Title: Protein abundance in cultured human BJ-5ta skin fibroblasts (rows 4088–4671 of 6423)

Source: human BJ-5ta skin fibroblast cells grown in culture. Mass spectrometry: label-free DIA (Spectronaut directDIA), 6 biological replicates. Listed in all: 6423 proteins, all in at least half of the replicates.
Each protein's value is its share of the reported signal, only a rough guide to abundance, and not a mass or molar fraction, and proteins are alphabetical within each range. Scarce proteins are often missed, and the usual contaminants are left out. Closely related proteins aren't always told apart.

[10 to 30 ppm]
APOBEC3B DNA dC->dU-editing enzyme APOBEC-3B
CCDC137 Coiled-coil domain-containing protein 137
CTPS2 CTP synthase 2
ELMOD2 ELMO domain-containing protein 2
FANCI Fanconi anemia group I protein
HEATR5B HEAT repeat-containing protein 5B
IL16 Pro-interleukin-16
KIF22 Kinesin-like protein KIF22
NCK2 Cytoplasmic protein NCK2
RIOK1 Serine/threonine-protein kinase RIO1
SDAD1 Protein SDA1 homolog
SHOC2 Leucine-rich repeat protein SHOC-2
SP1 Transcription factor Sp1
SYDE1 Rho GTPase-activating protein SYDE1
TST Thiosulfate sulfurtransferase

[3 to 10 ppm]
ACADS Short-chain specific acyl-CoA dehydrogenase, mitochondrial
ACBD6 Acyl-CoA-binding domain-containing protein 6
ADO 2-aminoethanethiol dioxygenase
AKR1C3 Aldo-keto reductase family 1 member C3
ALG13 UDP-N-acetylglucosamine transferase subunit ALG13
AMOTL2 Angiomotin-like protein 2
ANAPC1 Anaphase-promoting complex subunit 1
ANKRD50 Ankyrin repeat domain-containing protein 50
ANTXR2 Anthrax toxin receptor 2
AP1S2 AP-1 complex subunit sigma-2
APAF1 Apoptotic protease-activating factor 1
APBB1 Amyloid beta precursor protein binding family B member 1
APOOL MICOS complex subunit MIC27
ARB2A Cotranscriptional regulator ARB2A
ARFIP2 Arfaptin-2
ARHGAP21 Rho GTPase-activating protein 21
ARHGAP22 Rho GTPase-activating protein 22
ARHGAP24 Rho GTPase-activating protein 24
ARHGEF11 Rho guanine nucleotide exchange factor 11
ARID5B AT-rich interactive domain-containing protein 5B
ARIH2 E3 ubiquitin-protein ligase ARIH2
ARL2BP ADP-ribosylation factor-like protein 2-binding protein
ARMCX1 Armadillo repeat-containing X-linked protein 1
ARMCX2 Armadillo repeat-containing X-linked protein 2
ARNT Aryl hydrocarbon receptor nuclear translocator
ARRB1 Beta-arrestin-1
ARSA Arylsulfatase A
ASF1A Histone chaperone ASF1A
ATAD3B ATPase family AAA domain-containing protein 3B
ATF7IP Activating transcription factor 7-interacting protein 1
ATG101 Autophagy-related protein 101
ATG12 Ubiquitin-like protein ATG12
ATL2 Atlastin-2
ATP11C Phospholipid-transporting ATPase IG
ATP6AP2 Renin receptor
ATPAF1 ATP synthase mitochondrial F1 complex assembly factor 1
ATRIP ATR-interacting protein
ATXN7L3B Ataxin-7-like protein 3B
AURKB Aurora kinase B
AVL9 Late secretory pathway protein AVL9 homolog
B4GALT1 Beta-1,4-galactosyltransferase 1
BAD Bcl2-associated agonist of cell death
BAG4 BAG family molecular chaperone regulator 4
BAG5 BAG family molecular chaperone regulator 5
BAZ1A Bromodomain adjacent to zinc finger domain protein 1A
BCAS3 BCAS3 microtubule associated cell migration factor
BCKDHB 2-oxoisovalerate dehydrogenase subunit beta, mitochondrial
BCL2L12 Bcl-2-like protein 12
BCL7C B-cell CLL/lymphoma 7 protein family member C
BCS1L Mitochondrial chaperone BCS1
BICD1 Protein bicaudal D homolog 1
BIRC2 Baculoviral IAP repeat-containing protein 2
BIRC5 Baculoviral IAP repeat-containing protein 5
BLOC1S1 Biogenesis of lysosome-related organelles complex 1 subunit 1
BLOC1S3 Biogenesis of lysosome-related organelles complex 1 subunit 3
BLOC1S4 Biogenesis of lysosome-related organelles complex 1 subunit 4
BLOC1S5 Biogenesis of lysosome-related organelles complex 1 subunit 5
BNIP1 Vesicle transport protein SEC20
BRAP BRCA1-associated protein
BRD8 Bromodomain-containing protein 8
BRD9 Bromodomain-containing protein 9
BTBD2 BTB/POZ domain-containing protein 2
BTN2A1 Butyrophilin subfamily 2 member A1
BUD13 BUD13 homolog
BUD23 18S rRNA (guanine-N(7))-methyltransferase
C5orf22 UPF0489 protein C5orf22
C7orf25 UPF0415 protein C7orf25
C9orf78 Splicing factor C9orf78
CALCOCO2 Calcium-binding and coiled-coil domain-containing protein 2
CANT1 Soluble calcium-activated nucleotidase 1
CAPN7 Calpain-7
CASP6 Caspase-6
CBX8 Chromobox protein homolog 8
CCDC71L Coiled-coil domain-containing protein 71L
CCDC97 Coiled-coil domain-containing protein 97
CD46 Membrane cofactor protein
CDC23 Cell division cycle protein 23 homolog
CDK12 Cyclin-dependent kinase 12
CDKAL1 Threonylcarbamoyladenosine tRNA methylthiotransferase
CDKN2A Cyclin-dependent kinase inhibitor 2A
CDKN2C Cyclin-dependent kinase 4 inhibitor C
CEBPB CCAAT/enhancer-binding protein beta
CEP41 Centrosomal protein of 41 kDa
CEP43 Centrosomal protein 43
CEP55 Centrosomal protein of 55 kDa
CHD3 Chromodomain-helicase-DNA-binding protein 3
CHD8 Chromodomain-helicase-DNA-binding protein 8
CHEK1 Serine/threonine-protein kinase Chk1
CHKB Choline/ethanolamine kinase
CHMP4A Charged multivesicular body protein 4a
CHMP6 Charged multivesicular body protein 6
CHST14 Carbohydrate sulfotransferase 14
CHST3 Carbohydrate sulfotransferase 3
CHTF18 Chromosome transmission fidelity protein 18 homolog
CHUK Inhibitor of nuclear factor kappa-B kinase subunit alpha
CHURC1 Protein Churchill
CIAO2A Cytosolic iron-sulfur assembly component 2A
CIZ1 Cip1-interacting zinc finger protein
CKS1B Cyclin-dependent kinases regulatory subunit 1
CLEC11A C-type lectin domain family 11 member A
CLP1 Polyribonucleotide 5'-hydroxyl-kinase Clp1
CLPTM1L Lipid scramblase CLPTM1L
CMC2 COX assembly mitochondrial protein 2 homolog
CMTM6 CKLF-like MARVEL transmembrane domain-containing protein 6
CNOT10 CCR4-NOT transcription complex subunit 10
COA7 Cytochrome c oxidase assembly factor 7
COG2 Conserved oligomeric Golgi complex subunit 2
COL4A1 Collagen alpha-1(IV) chain
COMMD3 COMM domain-containing protein 3
COMMD4 COMM domain-containing protein 4
COPRS Coordinator of PRMT5 and differentiation stimulator
CORO1A Coronin-1A
CPQ Carboxypeptidase Q
CREB3L1 Cyclic AMP-responsive element-binding protein 3-like protein 1
CRYAB Alpha-crystallin B chain
CST3 Cystatin-C
CTCF Transcriptional repressor CTCF
CTU2 Cytoplasmic tRNA 2-thiolation protein 2
CUSTOS Protein CUSTOS
CXorf38 Uncharacterized protein CXorf38
CYP20A1 Cytochrome P450 20A1
DAGLB Diacylglycerol lipase-beta
DCBLD2 Discoidin, CUB and LCCL domain-containing protein 2
DCUN1D3 DCN1-like protein 3
DCUN1D5 DCN1-like protein 5
DDB2 DNA damage-binding protein 2
DDX51 ATP-dependent RNA helicase DDX51
DENND2B DENN domain-containing protein 2B
DENND3 DENN domain-containing protein 3
DERPC Decreased expression in renal and prostate cancer protein
DHRS1 Dehydrogenase/reductase SDR family member 1
DICER1 Endoribonuclease Dicer
DIP2A Disco-interacting protein 2 homolog A
DMD Dystrophin
DNAJC17 DnaJ homolog subfamily C member 17
DNAJC21 DnaJ homolog subfamily C member 21
DPCD Protein DPCD
DPP8 Dipeptidyl peptidase 8
DUSP23 Dual specificity protein phosphatase 23
DYNC2H1 Cytoplasmic dynein 2 heavy chain 1
DYNLT3 Dynein light chain Tctex-type 3
DYRK1A Dual specificity tyrosine-phosphorylation-regulated kinase 1A
EARS2 Nondiscriminating glutamyl-tRNA synthetase EARS2, mitochondrial
ECSIT Evolutionarily conserved signaling intermediate in Toll pathway, mitochondrial
EEF2K Eukaryotic elongation factor 2 kinase
EGLN1 Egl nine homolog 1
EHHADH Peroxisomal bifunctional enzyme
EHMT1 Histone-lysine N-methyltransferase EHMT1
ELP5 Elongator complex protein 5
EMC3 ER membrane protein complex subunit 3
EMC4 ER membrane protein complex subunit 4
ENSP00000216465.5
ENSP00000300013.4
ENSP00000336744.6
ENSP00000357215.4
ENSP00000366719.5
ENSP00000381377.3
ENSP00000386438.1
ENSP00000386772.2
ENSP00000390331.1
ENSP00000395599.1
ENSP00000407767.2
ENSP00000417401.1
ENSP00000459719.1
ENSP00000462421.1
ENSP00000476480.2
ENSP00000476781.1
ENSP00000482133.1
ENSP00000485218.1
ENSP00000489018.1
ENSP00000489051.1
ENSP00000493967.1
EOGT EGF domain-specific O-linked N-acetylglucosamine transferase
EP400 E1A-binding protein p400
ERAL1 GTPase Era, mitochondrial
ERAP2 Endoplasmic reticulum aminopeptidase 2
ERCC1 DNA excision repair protein ERCC-1
ERCC2 General transcription and DNA repair factor IIH helicase subunit XPD
ERI3 ERI1 exoribonuclease 3
EXOG Nuclease EXOG, mitochondrial
EZH2 Histone-lysine N-methyltransferase EZH2
FAM83G Protein FAM83G
FBXO22 F-box only protein 22
FBXW11 F-box/WD repeat-containing protein 11
FCF1 rRNA-processing protein FCF1 homolog
FCHSD1 F-BAR and double SH3 domains protein 1
FCHSD2 F-BAR and double SH3 domains protein 2
FEZ2 Fasciculation and elongation protein zeta-2
FLAD1 FAD synthase
FMNL3 Formin-like protein 3
FNBP1 Formin-binding protein 1
FOSL2 Fos-related antigen 2
FOXK2 Forkhead box protein K2
FRMD4A FERM domain-containing protein 4A
FTH1 Ferritin heavy chain
FTSJ1 tRNA (cytidine(32)/guanosine(34)-2'-O)-methyltransferase
FUT8 Alpha-(1,6)-fucosyltransferase
GALK2 N-acetylgalactosamine kinase
GALM Galactose mutarotase
GALNT10 Polypeptide N-acetylgalactosaminyltransferase 10
GATC Glutamyl-tRNA(Gln) amidotransferase subunit C, mitochondrial
GCC1 GRIP and coiled-coil domain-containing protein 1
GCDH Glutaryl-CoA dehydrogenase, mitochondrial
GCSH Glycine cleavage system H protein, mitochondrial
GDA Guanine deaminase
GEMIN6 Gem-associated protein 6
GGPS1 Geranylgeranyl pyrophosphate synthase
GINS2 DNA replication complex GINS protein PSF2
GINS3 DNA replication complex GINS protein PSF3
GJA1 Gap junction alpha-1 protein
GK Glycerol kinase
GLE1 mRNA export factor GLE1
GLIPR2 Golgi-associated plant pathogenesis-related protein 1
GLT8D2 Glycosyltransferase 8 domain-containing protein 2
GNAI1 Guanine nucleotide-binding protein G(i) subunit alpha-1
GNPAT Dihydroxyacetone phosphate acyltransferase
GORASP1 Golgi reassembly-stacking protein 1
GRK2 Beta-adrenergic receptor kinase 1
GSKIP GSK3B-interacting protein
GTF2E2 Transcription initiation factor IIE subunit beta
GTF2H2/GTF2H2C General transcription factor IIH subunit 2
GTF3C2 General transcription factor 3C polypeptide 2
GTF3C4 General transcription factor 3C polypeptide 4
HABP2 Factor VII-activating protease
HABP4 Intracellular hyaluronan-binding protein 4
HAUS4 HAUS augmin-like complex subunit 4
HAX1 HCLS1-associated protein X-1
HDAC3 Histone deacetylase 3
HDGFL3 Hepatoma-derived growth factor-related protein 3
HEATR6 HEAT repeat-containing protein 6
HEMK2 Methyltransferase HEMK2
HERC2 E3 ubiquitin-protein ligase HERC2
HIKESHI Protein Hikeshi
HMCES Abasic site processing protein HMCES
HMG20A High mobility group protein 20A
HMGN4 High mobility group nucleosome-binding domain-containing protein 4
HPS3 BLOC-2 complex member HPS3
HPS6 BLOC-2 complex member HPS6
HSD17B11 Estradiol 17-beta-dehydrogenase 11
HSPA12A Heat shock 70 kDa protein 12A
HTRA2 Serine protease HTRA2, mitochondrial
HTT Huntingtin
HYCC1 Hyccin
ICMT Protein-S-isoprenylcysteine O-methyltransferase
IGFBP3 Insulin-like growth factor-binding protein 3
IGFBP4 Insulin-like growth factor-binding protein 4
IGFBP6 Insulin-like growth factor-binding protein 6
IL6ST Interleukin-6 receptor subunit beta
IMP4 U3 small nucleolar ribonucleoprotein protein IMP4
IMUP Immortalization up-regulated protein
INTS11 Integrator complex subunit 11
INTS14 Integrator complex subunit 14
IPO13 Importin-13
IRAK1 Interleukin-1 receptor-associated kinase 1
IRF9 Interferon regulatory factor 9
ISYNA1 Inositol-3-phosphate synthase 1
ITGB3 Integrin beta-3
ITPR2 Inositol 1,4,5-trisphosphate-gated calcium channel ITPR2
KCTD5 BTB/POZ domain-containing protein KCTD5
KDELR3 ER lumen protein-retaining receptor 3
KDM2A Lysine-specific demethylase 2A
KIAA1143 Uncharacterized protein KIAA1143
KIAA2013 Uncharacterized protein KIAA2013
KIF3A Kinesin-like protein KIF3A
KIF3B Kinesin-like protein KIF3B
KIFAP3 Kinesin-associated protein 3
KLC4 Kinesin light chain 4
KMT2C Histone-lysine N-methyltransferase 2C
KNSTRN Small kinetochore-associated protein
KTI12 Protein KTI12 homolog
LACTB Serine beta-lactamase-like protein LACTB, mitochondrial
LDAH Lipid droplet-associated hydrolase
LHPP Phospholysine phosphohistidine inorganic pyrophosphate phosphatase
LITAF Lipopolysaccharide-induced tumor necrosis factor-alpha factor
LMAN2L VIP36-like protein
LRCH4 Leucine-rich repeat and calponin homology domain-containing protein 4
LRRC57 Leucine-rich repeat-containing protein 57
LYSMD2 LysM and putative peptidoglycan-binding domain-containing protein 2
LZTFL1 Leucine zipper transcription factor-like protein 1
MAB21L1 Putative nucleotidyltransferase MAB21L1
MAEA E3 ubiquitin-protein transferase MAEA
MAN1A2 Mannosyl-oligosaccharide 1,2-alpha-mannosidase IB
MAN1B1 Endoplasmic reticulum mannosyl-oligosaccharide 1,2-alpha-mannosidase
MANEA Glycoprotein endo-alpha-1,2-mannosidase
MAP3K2 Mitogen-activated protein kinase kinase kinase 2
MARCHF5 E3 ubiquitin-protein ligase MARCHF5
MCAT Malonyl-CoA-acyl carrier protein transacylase, mitochondrial
MCFD2 Multiple coagulation factor deficiency protein 2
MCM3AP Germinal-center associated nuclear protein
MDC1 Mediator of DNA damage checkpoint protein 1
MDFIC MyoD family inhibitor domain-containing protein
MDN1 Midasin
MECP2 Methyl-CpG-binding protein 2
MECR Enoyl-[acyl-carrier-protein] reductase, mitochondrial
MED20 Mediator of RNA polymerase II transcription subunit 20
MED23 Mediator of RNA polymerase II transcription subunit 23
MED29 Mediator of RNA polymerase II transcription subunit 29
MED4 Mediator of RNA polymerase II transcription subunit 4
MEF2D Myocyte-specific enhancer factor 2D
METTL14 N(6)-adenosine-methyltransferase non-catalytic subunit METTL14
METTL16 RNA N(6)-adenosine-methyltransferase METTL16
METTL2A tRNA N(3)-cytidine methyltransferase METTL2A
METTL9 Protein-L-histidine N-pros-methyltransferase
Mgu Uroporphyrinogen-III synthase
MICU1 Calcium uptake protein 1, mitochondrial
MINK1 Misshapen-like kinase 1
MIOS GATOR2 complex protein MIOS
MLH1 DNA mismatch repair protein Mlh1
MMAB Corrinoid adenosyltransferase MMAB
MMTAG2 Multiple myeloma tumor-associated protein 2
MORF4L1 Mortality factor 4-like protein 1
MORF4L2 Mortality factor 4-like protein 2
MPHOSPH8 M-phase phosphoprotein 8
MRGPRF Mas-related G-protein coupled receptor member F
MRPL20 Large ribosomal subunit protein bL20m
MRPL48 Large ribosomal subunit protein mL48
MRPL54 Large ribosomal subunit protein mL54
MRPS11 Small ribosomal subunit protein uS11m
MRPS12 Small ribosomal subunit protein uS12m
MRPS16 Small ribosomal subunit protein bS16m
MRPS25 Small ribosomal subunit protein mS25
MSI2 RNA-binding protein Musashi homolog 2
MT1E Metallothionein-1E
MTFR1L Mitochondrial fission regulator 1-like
MTMR10 Myotubularin-related protein 10
MTPAP Poly(A) RNA polymerase, mitochondrial
MTSS2 Protein MTSS 2
MVB12A Multivesicular body subunit 12A
MVK Mevalonate kinase
MYH14 Myosin-14
NAA30 N-alpha-acetyltransferase 30
NAB1 NGFI-A-binding protein 1
NADK2 NAD kinase 2, mitochondrial
NADSYN1 Glutamine-dependent NAD(+) synthetase
NAT14 Probable N-acetyltransferase 14
NCAPD3 Condensin-2 complex subunit D3
NCOA6 Nuclear receptor coactivator 6
NDUFAF3 NADH dehydrogenase [ubiquinone] 1 alpha subcomplex assembly factor 3
NDUFB5 NADH dehydrogenase [ubiquinone] 1 beta subcomplex subunit 5, mitochondrial
NDUFC2 NADH dehydrogenase [ubiquinone] 1 subunit C2
NDUFS4 NADH dehydrogenase [ubiquinone] iron-sulfur protein 4, mitochondrial
NDUFS7 NADH dehydrogenase [ubiquinone] iron-sulfur protein 7, mitochondrial
NFAT5 Nuclear factor of activated T-cells 5
NFKBIB NF-kappa-B inhibitor beta
NKRF NF-kappa-B-repressing factor
NMNAT1 Nicotinamide/nicotinic acid mononucleotide adenylyltransferase 1
NOM1 Nucleolar MIF4G domain-containing protein 1
NR2C2 Nuclear receptor subfamily 2 group C member 2
NRM Nurim
NSMCE4A Non-structural maintenance of chromosomes element 4 homolog A
NT5DC3 5'-nucleotidase domain-containing protein 3
NVL Nuclear valosin-containing protein-like
ODR4 Protein odr-4 homolog
ORC2 Origin recognition complex subunit 2
ORC3 Origin recognition complex subunit 3
ORC5 Origin recognition complex subunit 5
OSBPL10 Oxysterol-binding protein-related protein 10
P4HTM Transmembrane prolyl 4-hydroxylase
PAIP2 Polyadenylate-binding protein-interacting protein 2
PBX2 Pre-B-cell leukemia transcription factor 2
PCDHGC3 Protocadherin gamma-C3
PCLAF PCNA-associated factor
PCNT Pericentrin
PDCD1LG2 Programmed cell death 1 ligand 2
PDCD2L Programmed cell death protein 2-like
PDXP Chronophin
PEX5 Peroxisomal targeting signal 1 receptor
PHC2 Polyhomeotic-like protein 2
PHC3 Polyhomeotic-like protein 3
PHF14 PHD finger protein 14
PHLDA3 Pleckstrin homology-like domain family A member 3
PHRF1 PHD and RING finger domain-containing protein 1
PIK3C2A Phosphatidylinositol 4-phosphate 3-kinase C2 domain-containing subunit alpha
PIK3R1 Phosphatidylinositol 3-kinase regulatory subunit alpha
PIK3R2 Phosphatidylinositol 3-kinase regulatory subunit beta
PLCB4 1-phosphatidylinositol 4,5-bisphosphate phosphodiesterase beta-4
PLGRKT Plasminogen receptor (KT)
PM20D2 Xaa-Arg dipeptidase
PNISR Arginine/serine-rich protein PNISR
POLE4 DNA polymerase epsilon subunit 4
POLR1E DNA-directed RNA polymerase I subunit RPA49
POLR1G DNA-directed RNA polymerase I subunit RPA34
POLR2M DNA-directed RNA polymerase II subunit GRINL1A, isoforms 4/5
PPIL2 RING-type E3 ubiquitin-protein ligase PPIL2
PPP2R5A Serine/threonine-protein phosphatase 2A 56 kDa regulatory subunit alpha isoform
PPP3CB Serine/threonine-protein phosphatase 2B catalytic subunit beta isoform
PRAG1 Inactive tyrosine-protein kinase PRAG1
PREB Guanine nucleotide-exchange factor SEC12
PRKAR2B cAMP-dependent protein kinase type II-beta regulatory subunit
PRKCD Protein kinase C delta type
PRPF38B Pre-mRNA-splicing factor 38B
PRSS12 Neurotrypsin
PTAR1 Protein prenyltransferase alpha subunit repeat-containing protein 1
PTGR3 Prostaglandin reductase 3
PTPN2 Tyrosine-protein phosphatase non-receptor type 2
PTPRF Receptor-type tyrosine-protein phosphatase F
PUDP Pseudouridine-5'-phosphatase
QRSL1 Glutamyl-tRNA(Gln) amidotransferase subunit A, mitochondrial
QSOX2 Sulfhydryl oxidase 2
QTRT2 Queuine tRNA-ribosyltransferase accessory subunit 2
RAB4A Ras-related protein Rab-4A
RAB4B Ras-related protein Rab-4B
RAD18 E3 ubiquitin-protein ligase RAD18
RANBP10 Ran-binding protein 10
RANGRF Ran guanine nucleotide release factor
RBBP6 E3 ubiquitin-protein ligase RBBP6
RBPJ Recombining binding protein suppressor of hairless
RCC1L RCC1-like G exchanging factor-like protein
RCOR3 REST corepressor 3
RETSAT All-trans-retinol 13,14-reductase
RIDA 2-iminobutanoate/2-iminopropanoate deaminase
RIOX1 Ribosomal oxygenase 1
RNASET2 Ribonuclease T2
RNF113A E3 ubiquitin-protein ligase RNF113A
RPAP1 RNA polymerase II-associated protein 1
RPP38 Ribonuclease P protein subunit p38
RPS19BP1 Active regulator of SIRT1
RPTOR Regulatory-associated protein of mTOR
RPUSD2 Pseudouridylate synthase RPUSD2
RRP36 Ribosomal RNA processing protein 36 homolog
RSBN1L Lysine-specific demethylase RSBN1L
RTN3 Reticulon-3
RUNX1 Runt-related transcription factor 1
RWDD4 RWD domain-containing protein 4
RXRB Retinoic acid receptor RXR-beta
SAMD4A Protein Smaug homolog 1
SCAF1 Splicing factor, arginine/serine-rich 19
SCAF8 SR-related and CTD-associated factor 8
SCARF2 Scavenger receptor class F member 2
SCD5 Stearoyl-CoA desaturase 5
SCO1 Protein SCO1 homolog, mitochondrial
SCUBE3 Signal peptide, CUB and EGF-like domain-containing protein 3
SDC4 Syndecan-4
SDSL Serine dehydratase-like
SEC22A Vesicle-trafficking protein SEC22a
SELENOO Protein adenylyltransferase SelO, mitochondrial
SEMA7A Semaphorin-7A
SEPTIN6 Septin-6
SERPINE2 Glia-derived nexin
SFRP1 Secreted frizzled-related protein 1
SGPL1 Sphingosine-1-phosphate lyase 1
SH2D4A SH2 domain-containing protein 4A
SH3GL2 Endophilin-A1
SHARPIN Sharpin
SHKBP1 SH3KBP1-binding protein 1
SLC16A1 Monocarboxylate transporter 1
SLC39A7 Zinc transporter SLC39A7
SLFN11 Schlafen family member 11
SMAD1 Mothers against decapentaplegic homolog 1
SMAD4 Mothers against decapentaplegic homolog 4
SMARCAD1 SWI/SNF-related matrix-associated actin-dependent regulator of chromatin subfamily A containing DEAD/H box 1
SMG9 Nonsense-mediated mRNA decay factor SMG9
SNCA Alpha-synuclein
SNF8 Vacuolar-sorting protein SNF8
SNRNP27 U4/U6.U5 small nuclear ribonucleoprotein 27 kDa protein
SNX15 Sorting nexin-15
SNX33 Sorting nexin-33
SOAT1 Sterol O-acyltransferase 1
SPIRE1 Protein spire homolog 1
SPOUT1 28S rRNA (uridine-N(3))-methyltransferase
SPTY2D1 Protein SPT2 homolog
SRBD1 S1 RNA-binding domain-containing protein 1
SRFBP1 Serum response factor-binding protein 1
SSH1 Protein phosphatase Slingshot homolog 1
STK17A Serine/threonine-protein kinase 17A
SUFU Suppressor of fused homolog
SUGP2 SURP and G-patch domain-containing protein 2
SUZ12 Polycomb protein SUZ12
TACC2 Transforming acidic coiled-coil-containing protein 2
TAF10 Transcription initiation factor TFIID subunit 10
TAF6 Transcription initiation factor TFIID subunit 6
TAF9 Transcription initiation factor TFIID subunit 9
TANC1 Protein TANC1
TAP1 Antigen peptide transporter 1
TARS2 Threonine--tRNA ligase, mitochondrial
TBC1D10A TBC1 domain family member 10A
TBC1D24 TBC1 domain family member 24
TBC1D8B TBC1 domain family member 8B
TBCEL Tubulin-specific chaperone cofactor E-like protein
TDRD7 Tudor domain-containing protein 7
TFAP2A Transcription factor AP-2-alpha
TFB1M Dimethyladenosine transferase 1, mitochondrial
TFE3 Transcription factor E3
TGS1 Trimethylguanosine synthase
THEM6 Protein THEM6
TIMELESS Protein timeless homolog
TIMP2 Metalloproteinase inhibitor 2
TMA16 Translation machinery-associated protein 16
TMED3 Transmembrane emp24 domain-containing protein 3
TMED8 Protein TMED8
TMEM11 Transmembrane protein 11, mitochondrial
TMEM119 Transmembrane protein 119
TMEM126A Transmembrane protein 126A
TMEM167A Protein kish-A
TMEM205 Transmembrane protein 205
TMEM230 Transmembrane protein 230
TMEM50A Transmembrane protein 50A
TNFRSF12A Tumor necrosis factor receptor superfamily member 12A
TNRC6A Trinucleotide repeat-containing gene 6A protein
TONSL Tonsoku-like protein
TOR1B Torsin-1B
TPRG1L Tumor protein p63-regulated gene 1-like protein
TPRKB EKC/KEOPS complex subunit TPRKB
TRAF2 TNF receptor-associated factor 2
TRAPPC1 Trafficking protein particle complex subunit 1
TRAPPC11 Trafficking protein particle complex subunit 11
TRAPPC12 Trafficking protein particle complex subunit 12
TRAPPC2L Trafficking protein particle complex subunit 2-like protein
TRAPPC5 Trafficking protein particle complex subunit 5
TRAPPC6B Trafficking protein particle complex subunit 6B
TRAPPC8 Trafficking protein particle complex subunit 8
TRIM22 E3 ubiquitin-protein ligase TRIM22
TRIM24 Transcription intermediary factor 1-alpha
TRIM27 Zinc finger protein RFP
TRMT2A tRNA (uracil-5-)-methyltransferase homolog A
TRMT5 tRNA (guanine(37)-N(1))-methyltransferase
TRMT61A tRNA (adenine(58)-N(1))-methyltransferase catalytic subunit TRMT61A
TSEN15 tRNA-splicing endonuclease subunit Sen15
TSR2 Pre-rRNA-processing protein TSR2 homolog
TTC28 Tetratricopeptide repeat protein 28
TTC5 Tetratricopeptide repeat protein 5
TTI2 TELO2-interacting protein 2
TUBGCP4 Gamma-tubulin complex component 4
UBE2D3 Ubiquitin-conjugating enzyme E2 D3
UBP1 Upstream-binding protein 1
UBR2 E3 ubiquitin-protein ligase UBR2
UFSP2 Ufm1-specific protease 2
UGGT2 UDP-glucose:glycoprotein glucosyltransferase 2
UPF3B Regulator of nonsense transcripts 3B
UQCC2 Ubiquinol-cytochrome c reductase complex assembly factor 2
URI1 Unconventional prefoldin RPB5 interactor 1
USP36 Ubiquitin carboxyl-terminal hydrolase 36
UTP11 Probable U3 small nucleolar RNA-associated protein 11
UTP3 Something about silencing protein 10
VAMP5 Vesicle-associated membrane protein 5
VAV2 Guanine nucleotide exchange factor VAV2
VPS37C Vacuolar protein sorting-associated protein 37C
VPS39 Vam6/Vps39-like protein
VPS50 Syndetin
VRK2 Serine/threonine-protein kinase VRK2
WBP4 WW domain-binding protein 4
WDR41 WD repeat-containing protein 41
WDR45 WD repeat domain phosphoinositide-interacting protein 4
WDR45B WD repeat domain phosphoinositide-interacting protein 3
WDR54 WD repeat-containing protein 54
WDR76 WD repeat-containing protein 76
WIPF2 WAS/WASL-interacting protein family member 2
WRAP53 Telomerase Cajal body protein 1
XIAP E3 ubiquitin-protein ligase XIAP
XPNPEP3 Xaa-Pro aminopeptidase 3
XPO6 Exportin-6
XYLB Xylulose kinase
YARS2 Tyrosine--tRNA ligase, mitochondrial
YIF1A Protein YIF1A
YIPF4 Protein YIPF4
YPEL5 Protein yippee-like 5
YRDC Threonylcarbamoyl-AMP synthase
ZBTB7A Zinc finger and BTB domain-containing protein 7A
ZC3H11A Zinc finger CCCH domain-containing protein 11A
ZC3H13 Zinc finger CCCH domain-containing protein 13
ZDHHC5 Palmitoyltransferase ZDHHC5
ZFAND1 AN1-type zinc finger protein 1
ZFAND2B AN1-type zinc finger protein 2B
ZFAND6 AN1-type zinc finger protein 6
ZFP91 E3 ubiquitin-protein ligase ZFP91
ZFTRAF1 Zinc finger TRAF-type-containing protein 1
ZNF148 Zinc finger protein 148
ZNF346 Zinc finger protein 346
ZNF512 Zinc finger protein 512